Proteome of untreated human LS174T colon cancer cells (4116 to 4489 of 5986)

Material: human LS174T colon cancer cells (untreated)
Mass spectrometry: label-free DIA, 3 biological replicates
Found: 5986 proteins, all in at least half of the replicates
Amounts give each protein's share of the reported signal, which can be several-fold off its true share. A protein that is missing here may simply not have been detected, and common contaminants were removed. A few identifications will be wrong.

DMD: 19 ppm; EIF1AD: 19 ppm; MED27: 19 ppm; QPCTL: 19 ppm; INTS11: 19 ppm; MRPS24: 19 ppm; PTK2: 19 ppm; MTMR12: 19 ppm; SLC20A1: 19 ppm; PGM1: 19 ppm; SYNRG: 19 ppm.
UTP23: 19 ppm; RFT1: 19 ppm; TMBIM1: 19 ppm; PHF23: 19 ppm; SUDS3: 19 ppm; ARHGAP18: 19 ppm; AAK1: 19 ppm; LZIC: 19 ppm; ORC1: 19 ppm; PTP4A2/PTP4A1: 19 ppm; LPIN1: 19 ppm.
POM121C/POM121: 19 ppm; MAT1A: 19 ppm; EPB41L1: 19 ppm; Uncharacterized protein FLJ45252 (Q6ZSR9): 19 ppm; CDC34: 19 ppm; SFXN2: 19 ppm; RHBDD2: 19 ppm; CKAP2: 19 ppm; COQ6: 19 ppm; SLMAP: 19 ppm; DDX28: 19 ppm.
CKAP4: 19 ppm; POLR3B: 19 ppm; MFSD10: 19 ppm; MCAM: 19 ppm, detected in 2 of 3; LAMTOR5: 19 ppm; ATF1: 19 ppm; MRE11: 19 ppm; APPL2: 19 ppm; MPHOSPH8: 19 ppm, detected in 2 of 3; WASHC4: 18 ppm; AMDHD2: 18 ppm.
BAG3: 18 ppm; MTFR1L: 18 ppm; TRIOBP: 18 ppm; USP36: 18 ppm; ARRDC1: 18 ppm; PLCG1: 18 ppm; ARL5B: 18 ppm; ATG7: 18 ppm; GAMT: 18 ppm; ACSM2A/ACSM2B: 18 ppm; ELF1: 18 ppm.
CWF19L1: 18 ppm; DNAJB14: 18 ppm; OCLN: 18 ppm; MLST8: 18 ppm, detected in 2 of 3; ICA1: 18 ppm; NHSL1: 18 ppm; PPIC: 18 ppm; MPC1: 18 ppm; FBXO38: 18 ppm; TCAF1: 18 ppm; ERBB2: 18 ppm.
AURKA: 18 ppm; NSMCE1: 18 ppm; FAM98C: 18 ppm; CHCHD4: 18 ppm; NUCB2: 18 ppm; CEP43: 18 ppm; C1GALT1: 18 ppm; NUDT4: 18 ppm; CTDP1: 18 ppm; VMA12: 18 ppm; INTS5: 18 ppm.
TRIP11: 18 ppm; ZMAT2: 18 ppm; UNG: 18 ppm; DCAKD: 18 ppm; SMN1: 18 ppm; BCAR1: 18 ppm; MAN1A2: 18 ppm, detected in 2 of 3; ATP11A: 18 ppm; MISP3: 18 ppm, detected in 2 of 3; SEL1L3: 18 ppm; EYA3: 18 ppm.
MTHFS: 18 ppm; INTS6: 18 ppm; FYTTD1: 18 ppm; NPRL3: 18 ppm; L1RE1: 18 ppm; TMEM59: 18 ppm; SUOX: 18 ppm; HNF4A: 18 ppm; GFER: 18 ppm; PATZ1: 18 ppm; ZFP91: 18 ppm.
CLIP2: 18 ppm; CCNT1: 18 ppm; NFKBIB: 18 ppm; TSSC4: 18 ppm; HEATR3: 18 ppm; ADGRE5: 18 ppm; GRB7: 18 ppm; KLF16: 18 ppm; FLAD1: 18 ppm; GCC1: 18 ppm; CSNK1G2/CSNK1G3: 18 ppm.
SUMF2: 18 ppm; AFF4: 18 ppm; RBMXL1: 18 ppm; LMAN2L: 18 ppm; EGLN1: 18 ppm; ARB2A: 18 ppm; MINK1: 18 ppm; TOX4: 18 ppm; PNPLA2: 18 ppm; MEST: 18 ppm; ATG5: 17 ppm.
CEP76: 17 ppm, detected in 2 of 3; OTULIN: 17 ppm; SMAD2: 17 ppm; ASH2L: 17 ppm; PPM1A: 17 ppm; P4HA2: 17 ppm; MLKL: 17 ppm; GDAP1: 17 ppm; NR2F2: 17 ppm; GK2: 17 ppm; TAX1BP1: 17 ppm.
EPHX2: 17 ppm; DOHH: 17 ppm; POLR2D: 17 ppm; HINT3: 17 ppm; C11orf54: 17 ppm; SPTY2D1: 17 ppm; RMDN3: 17 ppm; C3orf33: 17 ppm; HOXA13: 17 ppm; MEAF6: 17 ppm; ARFRP1: 17 ppm, detected in 2 of 3.
TMEM186: 17 ppm; SRPK2: 17 ppm; CALCOCO2: 17 ppm; NME7: 17 ppm; ARFIP2: 17 ppm; MRPS18C: 17 ppm, detected in 2 of 3; CNOT3: 17 ppm; SINHCAF: 17 ppm; GMPR: 17 ppm; OLFM4: 17 ppm; VPS33A: 17 ppm.
RBM6: 17 ppm; NPC1: 17 ppm; ARL15: 17 ppm; DPY19L1: 17 ppm; SGF29: 17 ppm; MTMR2: 17 ppm; FRMD8: 17 ppm; REPIN1: 17 ppm; SLC25A15: 17 ppm; ATG16L1: 17 ppm; GINS4: 17 ppm.
CD55: 17 ppm; TOM1L1: 17 ppm; DCTN6: 17 ppm; NUDT8: 17 ppm; SORT1: 17 ppm, detected in 2 of 3; ITM2B: 17 ppm; PTDSS2: 17 ppm; JAK1: 17 ppm; CYBC1: 17 ppm; VIPAS39: 17 ppm; PSMB10: 17 ppm.
POFUT2: 17 ppm; TMEM263: 17 ppm; SP100: 17 ppm; DGUOK: 17 ppm; PARG: 17 ppm; ISCA2: 17 ppm; TRIM32: 17 ppm; PPFIBP2: 17 ppm; ZG16B: 17 ppm; FAM210B: 17 ppm; ZCCHC9: 17 ppm.
CCNA2: 17 ppm; NUBPL: 17 ppm, detected in 2 of 3; HEATR5B: 17 ppm; ELOVL6: 17 ppm; YTHDC2: 17 ppm; CDCA7L: 17 ppm; GLCE: 17 ppm; RABGEF1: 17 ppm; YTHDF1: 17 ppm; HOOK2: 17 ppm; LMF2: 17 ppm.
DDHD2: 17 ppm; MET: 17 ppm; PECR: 17 ppm; DMAC2: 17 ppm; SCAF11: 17 ppm; AFG2B: 17 ppm; PTPN3: 17 ppm; CHMP4A: 17 ppm; ALG11: 17 ppm; NSMF: 17 ppm; ZNF148: 17 ppm.
EEF1AKMT4/EEF1AKMT4-ECE2: 17 ppm; BRMS1: 17 ppm; MTMR9: 17 ppm; HIRA: 16 ppm; CASP8: 16 ppm; PARP2: 16 ppm; NSMCE4A: 16 ppm; KDM5C: 16 ppm; TMT1A: 16 ppm; LRRFIP2: 16 ppm; CWC25: 16 ppm.
DEGS1: 16 ppm; TTI1: 16 ppm; HGD: 16 ppm, detected in 2 of 3; UBXN6: 16 ppm; XYLB: 16 ppm, detected in 2 of 3; RLIG1: 16 ppm; CHEK2: 16 ppm; ESRP2: 16 ppm; TCF25: 16 ppm; PINX1: 16 ppm; BAK1: 16 ppm.
ARHGAP32: 16 ppm; HIKESHI: 16 ppm; GLT8D1: 16 ppm, detected in 2 of 3; VANGL1: 16 ppm; APLP2: 16 ppm; OSBPL2: 16 ppm; NSMCE3: 16 ppm; FAM32A: 16 ppm; DNAJC5: 16 ppm; TMEM245: 16 ppm; NFAT5: 16 ppm.
P4HTM: 16 ppm; ARHGAP17: 16 ppm; CEP170: 16 ppm; ITPK1: 16 ppm; DIS3L: 16 ppm; PIP4K2B: 16 ppm; HELZ2: 16 ppm; TBC1D9B: 16 ppm; CCSER2: 16 ppm; AGXT: 16 ppm; DPP4: 16 ppm.
SDHAF3: 16 ppm; AIG1: 16 ppm; TTC4: 16 ppm; TSC2: 16 ppm; ENGASE: 16 ppm; ERCC5: 16 ppm; ACP6: 16 ppm; ZMYND11: 16 ppm; PYROXD1: 16 ppm; PHAX: 16 ppm; NUDT16L1: 16 ppm.
LYRM4: 16 ppm; PRPF39: 16 ppm; ABCD1: 16 ppm; SNUPN: 16 ppm; DPH7: 16 ppm; PKN1: 16 ppm; NSD3: 16 ppm; ORMDL3: 16 ppm; NFRKB: 16 ppm; SLCO4A1: 16 ppm; EN1: 16 ppm.
RRAGC: 16 ppm; COL18A1: 16 ppm; DVL2: 16 ppm; MTMR1: 16 ppm; FCGRT: 16 ppm; MYO19: 16 ppm; EHBP1: 16 ppm; CTU1: 16 ppm; VCPIP1: 16 ppm; PKLR: 16 ppm; CGN: 16 ppm.
GLMN: 16 ppm; DLGAP5: 16 ppm; FAM234B: 16 ppm; ZFP36L2: 16 ppm; NSMCE2: 16 ppm; ARIH2: 16 ppm; FMNL2: 16 ppm; CRLF3: 16 ppm; ZNF516: 16 ppm, detected in 2 of 3; EXOG: 16 ppm; GALK1: 16 ppm.
SELENOS: 16 ppm; PPP2R5C: 16 ppm; DHRS1: 16 ppm; SIAE: 16 ppm; MTA3: 16 ppm; GLDC: 16 ppm; NOPCHAP1: 16 ppm; PAH: 16 ppm, detected in 2 of 3; FNTB: 16 ppm; ARHGAP35: 16 ppm; UBR1: 16 ppm.
TTYH3: 16 ppm; FCHO2: 16 ppm; SMC5: 16 ppm; MICALL1: 16 ppm; GTF2E1: 16 ppm; CCNY: 16 ppm; ANAPC5: 16 ppm; POP7: 16 ppm; INTS14: 16 ppm; RRAS2: 16 ppm; CDK12: 16 ppm.
PTPN12: 15 ppm; TOPAZ1: 15 ppm; ANKHD1: 15 ppm; UBR3: 15 ppm; LDAH: 15 ppm, detected in 2 of 3; MCFD2: 15 ppm; TXNIP: 15 ppm; FOCAD: 15 ppm; TUT7: 15 ppm; DNAAF10: 15 ppm; SNX8: 15 ppm.
MPRIP: 15 ppm; NT5E: 15 ppm; MED17: 15 ppm; FPGS: 15 ppm, detected in 2 of 3; COX7A2L: 15 ppm; VPS50: 15 ppm; NDUFB4: 15 ppm; SPEN: 15 ppm; B4GALT1: 15 ppm; LLGL1: 15 ppm; PI4KA: 15 ppm.
RREB1: 15 ppm; CAAP1: 15 ppm; ORC5: 15 ppm; PIGG: 15 ppm; MPZL2: 15 ppm; RCOR3: 15 ppm; RAD51AP1: 15 ppm; LIN9: 15 ppm; CNOT9: 15 ppm; PRKACA: 15 ppm; ZNF787: 15 ppm.
CCDC167: 15 ppm; PROX1: 15 ppm; MTHFSD: 15 ppm; KBTBD6: 15 ppm; PARD6B: 15 ppm; DCAF6: 15 ppm; SBF1: 15 ppm; AGFG2: 15 ppm; USP15: 15 ppm; COX6B1: 15 ppm; APOBEC3B: 15 ppm.
TMTC3: 15 ppm; STK39: 15 ppm; MSL1: 15 ppm; ZMYM2: 15 ppm; UBIAD1: 15 ppm; TMEM135: 15 ppm; SLC39A11: 15 ppm; PIK3R4: 15 ppm; DLGAP4: 15 ppm; ITGA3: 15 ppm; TMT1B: 15 ppm.